== Bos taurus GLRX, Glutaredoxin-1 ==

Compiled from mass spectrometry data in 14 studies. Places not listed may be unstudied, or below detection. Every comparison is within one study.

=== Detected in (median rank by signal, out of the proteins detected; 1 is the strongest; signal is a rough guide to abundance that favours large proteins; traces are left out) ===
- blastocyst	no. 320 of 2300 (1 study)
- oocytes	no. 190 of 700 (2 studies, 170 to 200)
- longissimus thoracis muscle	no. 270 of 600 (1 study)
- vitreous humor	no. 420 of 1200 (1 study)
- skeletal muscle	no. 400 of 940 (1 study)
- submandibular gland	no. 870 of 3100 (1 study)
- corpus luteum	no. 670 of 1700 (1 study)
- rumen epithelium	no. 910 of 3000 (1 study)
- anterior pituitary	no. 1100 of 3800 (1 study)
- endometrial epithelial cells	no. 950 of 1700 (1 study)
- testis	no. 1700 of 4400 (1 study)
- kidney	no. 2300 of 5200 (1 study)
- granulosa cells	no. 2100 of 4100 (1 study)

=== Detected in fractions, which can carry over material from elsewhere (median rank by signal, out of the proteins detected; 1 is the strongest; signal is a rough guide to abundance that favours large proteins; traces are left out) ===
- vitreous humor, extracellular vesicles	no. 210 of 970 (1 study)

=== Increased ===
- high plane of nutrition vs moderate plane of nutrition, in anterior pituitary gland of 21-week-old Angus heifer calves: 1.6-fold (n=12)
- estrous cycle day 8-12 vs day 5-7, in corpus luteum of German Fleckvieh dairy cows: 1.9-fold (n=8)